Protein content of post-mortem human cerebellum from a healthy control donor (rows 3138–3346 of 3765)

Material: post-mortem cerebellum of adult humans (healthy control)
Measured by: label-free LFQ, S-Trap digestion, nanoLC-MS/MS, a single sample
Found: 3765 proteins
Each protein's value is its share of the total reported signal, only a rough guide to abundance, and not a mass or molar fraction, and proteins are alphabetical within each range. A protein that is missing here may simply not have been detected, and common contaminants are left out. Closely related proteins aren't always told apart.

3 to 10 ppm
Symbol,Protein
ABCB8,Mitochondrial potassium channel ATP-binding subunit
ACADL,"Long-chain specific acyl-CoA dehydrogenase, mitochondrial"
ACP2,Lysosomal acid phosphatase
ADCY2,Adenylate cyclase type 2
ADCYAP1R1,Pituitary adenylate cyclase-activating polypeptide type I receptor
ADGRL3,Adhesion G protein-coupled receptor L3
ADSL,Adenylosuccinate lyase
AGPS,"Alkyldihydroxyacetonephosphate synthase, peroxisomal"
ALDH16A1,Aldehyde dehydrogenase family 16 member A1
APOH,Beta-2-glycoprotein 1
ARFGAP2,ADP-ribosylation factor GTPase-activating protein 2
ARFIP1,Arfaptin-1
ARPC1B,Actin-related protein 2/3 complex subunit 1B
ASNS,Asparagine synthetase [glutamine-hydrolyzing]
ATG4B,Cysteine protease ATG4B
ATG5,Autophagy protein 5
ATP13A1,Endoplasmic reticulum transmembrane helix translocase
ATP2C1,Calcium-transporting ATPase type 2C member 1
ATP8A2,Phospholipid-transporting ATPase IB
BAZ1B,Tyrosine-protein kinase BAZ1B
BID,BH3-interacting domain death agonist
BRAF,Serine/threonine-protein kinase B-raf
BRK1,Protein BRICK1
BTF3,Transcription factor BTF3
CACNA1B,Voltage-dependent N-type calcium channel subunit alpha-1B
CAMSAP1,Calmodulin-regulated spectrin-associated protein 1
CBL,E3 ubiquitin-protein ligase CBL
CCDC124,Coiled-coil domain-containing protein 124
CCDC51,Mitochondrial potassium channel
CCDC91,Coiled-coil domain-containing protein 91
CCDC92,Coiled-coil domain-containing protein 92
CCDC93,Coiled-coil domain-containing protein 93
CDK14/CDK15,Cyclin-dependent kinase 14
CELF4/CELF6/CELF5,CUGBP Elav-like family member 4
CEP41,Centrosomal protein of 41 kDa
CFAP46,Cilia- and flagella-associated protein 46
CFB,Complement factor B
CLCN3,H(+)/Cl(-) exchange transporter 3
CNN1,Calponin-1
CRBN,Protein cereblon
CSRP2,Cysteine and glycine-rich protein 2
DDHD2,Triacylglycerol hydrolase DDHD2
DDI2,Protein DDI1 homolog 2
DDX46,Probable ATP-dependent RNA helicase DDX46
DLGAP4,Disks large-associated protein 4
DOCK3,Dedicator of cytokinesis protein 3
DOCK4,Dedicator of cytokinesis protein 4
DOCK7,Dedicator of cytokinesis protein 7
DOCK9,Dedicator of cytokinesis protein 9
DPF3,Zinc finger protein DPF3
EARS2,"Nondiscriminating glutamyl-tRNA synthetase EARS2, mitochondrial"
EDC4,Enhancer of mRNA-decapping protein 4
EFEMP1,EGF-containing fibulin-like extracellular matrix protein 1
EPN2,Epsin-2
EPPK1,Epiplakin
EPS8,Epidermal growth factor receptor kinase substrate 8
EPS8L2,Epidermal growth factor receptor kinase substrate 8-like protein 2
ERLEC1,Endoplasmic reticulum lectin 1
FAAH,Fatty-acid amide hydrolase 1
FAM107A,Actin-associated protein FAM107A
FAM177A1,Protein FAM177A1
FAM50B/FAM50A,Protein FAM50B
FBN1,Fibrillin-1
FIP1L1,Pre-mRNA 3'-end-processing factor FIP1
FKBP15,FK506-binding protein 15
FMN2,Formin-2
FOLH1/FOLH1B,Glutamate carboxypeptidase 2
FUBP3,Far upstream element-binding protein 3
GCAT,"2-amino-3-ketobutyrate coenzyme A ligase, mitochondrial"
GET1,Guided entry of tail-anchored proteins factor 1
GET4,Golgi to ER traffic protein 4 homolog
GFPT1,Glutamine--fructose-6-phosphate aminotransferase [isomerizing] 1
GIPC1,PDZ domain-containing protein GIPC1
GLB1,Beta-galactosidase
GLS2,"Glutaminase liver isoform, mitochondrial"
GOLGA3,Golgin subfamily A member 3
GPCPD1,Glycerophosphocholine phosphodiesterase GPCPD1
GPSM1,G-protein-signaling modulator 1
HBG1,Hemoglobin subunit gamma-1
HERC1,Probable E3 ubiquitin-protein ligase HERC1
HID1,Protein HID1
HPCA,Neuron-specific calcium-binding protein hippocalcin
IMPACT,Protein IMPACT
IPO9,Importin-9
IRF2BP2,Interferon regulatory factor 2-binding protein 2
ITGA7,Integrin alpha-7
ITIH4,Inter-alpha-trypsin inhibitor heavy chain H4
ITM2C,Integral membrane protein 2C
KDSR,3-ketodihydrosphingosine reductase
KIF3B,Kinesin-like protein KIF3B
LAMTOR3,Ragulator complex protein LAMTOR3
LGI3,Leucine-rich repeat LGI family member 3
LMBRD2,G-protein coupled receptor-associated protein LMBRD2
LMCD1,LIM and cysteine-rich domains protein 1
LONRF2,LON peptidase N-terminal domain and RING finger protein 2
LRRC8D,Volume-regulated anion channel subunit LRRC8D
LUM,Lumican
MAP4K4,Mitogen-activated protein kinase kinase kinase kinase 4
MIX23,Protein MIX23
MRPS14,Small ribosomal subunit protein uS14m
MRPS16,Small ribosomal subunit protein bS16m
MRPS31,Small ribosomal subunit protein mS31
MRPS5,Small ribosomal subunit protein uS5m
MSRA,Mitochondrial peptide methionine sulfoxide reductase
MT-ATP8,ATP synthase F(0) complex subunit 8
MVD,Diphosphomevalonate decarboxylase
NDUFAF1,"Complex I intermediate-associated protein 30, mitochondrial"
NEMF,Ribosome quality control complex subunit NEMF
NEU3,Sialidase-3
NF2,Merlin
NHLRC2,NHL repeat-containing protein 2
NINJ2,Ninjurin-2
NLGN2,Neuroligin-2
NPC2,NPC intracellular cholesterol transporter 2
NUDT16,U8 snoRNA-decapping enzyme
NUP133,Nuclear pore complex protein Nup133
NUP50,Nuclear pore complex protein Nup50
NUP54,Nucleoporin p54
PACS2,Phosphofurin acidic cluster sorting protein 2
PAK3,Serine/threonine-protein kinase PAK 3
PAXX,Protein PAXX
PCBP3,Poly(rC)-binding protein 3
PDCD4,Programmed cell death protein 4
PEX19,Peroxisomal biogenesis factor 19
PFDN4,Prefoldin subunit 4
PICK1,PRKCA-binding protein
PIP5K1A,Phosphatidylinositol 4-phosphate 5-kinase type-1 alpha
PIP5K1B,Phosphatidylinositol 4-phosphate 5-kinase type-1 beta
PITPNM3,Membrane-associated phosphatidylinositol transfer protein 3
PLD2,Phospholipase D2
PODXL,Podocalyxin
POGZ,Pogo transposable element with ZNF domain
POLB,DNA polymerase beta
POLR2C,DNA-directed RNA polymerase II subunit RPB3
POLR2E,"DNA-directed RNA polymerases I, II, and III subunit RPABC1"
POLR2G,DNA-directed RNA polymerase II subunit RPB7
PPFIA2,Liprin-alpha-2
PPP3CC,Serine/threonine-protein phosphatase 2B catalytic subunit gamma isoform
PRKAG1,5'-AMP-activated protein kinase subunit gamma-1
PRPF3,U4/U6 small nuclear ribonucleoprotein Prp3
PRRC2C,Protein PRRC2C
PSME3,Proteasome activator complex subunit 3
PTP4A2,Protein tyrosine phosphatase type IVA 2
PYGL,"Glycogen phosphorylase, liver form"
RABGGTB,Geranylgeranyl transferase type-2 subunit beta
RANBP6,Ran-binding protein 6
RBM39,RNA-binding protein 39
RBSN,Rabenosyn-5
RELA,Transcription factor p65
RELL1,RELT-like protein 1
RGS7BP,Regulator of G-protein signaling 7-binding protein
RIMS2,Regulating synaptic membrane exocytosis protein 2
RMND1,Required for meiotic nuclear division protein 1 homolog
RNF126,E3 ubiquitin-protein ligase RNF126
RPL37A,Large ribosomal subunit protein eL43
RTF1,RNA polymerase-associated protein RTF1 homolog
SAT2,Thialysine N-epsilon-acetyltransferase
SCRN2,Secernin-2
SEPHS1,"Selenide, water dikinase 1"
SERPINE2,Glia-derived nexin
SGCD,Delta-sarcoglycan
SHMT1,"Serine hydroxymethyltransferase, cytosolic"
SIGMAR1,Sigma non-opioid intracellular receptor 1
SLC14A1,Urea transporter 1
SLC16A2,Monocarboxylate transporter 8
SLC25A10,Mitochondrial dicarboxylate carrier
SLC25A20,Mitochondrial carnitine/acylcarnitine carrier protein
SLC30A3,Probable proton-coupled zinc antiporter SLC30A3
SLC9A1,Sodium/hydrogen exchanger 1
SLMAP,Sarcolemmal membrane-associated protein
SMYD5,Protein-lysine N-trimethyltransferase SMYD5
SNX15,Sorting nexin-15
SORBS3,Vinexin
SORT1,Sortilin
SPCS3,Signal peptidase complex subunit 3
SPON1,Spondin-1
SQOR,"Sulfide:quinone oxidoreductase, mitochondrial"
SRR,Serine racemase
STX16,Syntaxin-16
STXBP6,Syntaxin-binding protein 6
SUPT6H,Transcription elongation factor SPT6
TAP1,Antigen peptide transporter 1
TBC1D15,TBC1 domain family member 15
TBC1D5,TBC1 domain family member 5
TCEAL4,Transcription elongation factor A protein-like 4
THEM6,Protein THEM6
TM9SF2,Transmembrane 9 superfamily member 2
TMEM192,Transmembrane protein 192
TMEM205,Transmembrane protein 205
TMEM263,Transmembrane protein 263
TMEM266,Transmembrane protein 266
TNIK,TRAF2 and NCK-interacting protein kinase
TRAPPC11,Trafficking protein particle complex subunit 11
TRAPPC4,Trafficking protein particle complex subunit 4
TSC22D2,TSC22 domain family protein 2
TTC19,"Tetratricopeptide repeat protein 19, mitochondrial"
UBE3A,Ubiquitin-protein ligase E3A
UBL3,Ubiquitin-like protein 3
UBR3,E3 ubiquitin-protein ligase UBR3
UQCC4,Ubiquinol-cytochrome c reductase complex assembly factor 4
USP11,Ubiquitin carboxyl-terminal hydrolase 11
UTRN,Utrophin
VTN,Vitronectin
WDR17,WD repeat-containing protein 17
WNK2,Serine/threonine-protein kinase WNK2
XKR7,XK-related protein 7
YTHDF3,YTH domain-containing family protein 3
ZFP91,E3 ubiquitin-protein ligase ZFP91
ZFYVE1,Zinc finger FYVE domain-containing protein 1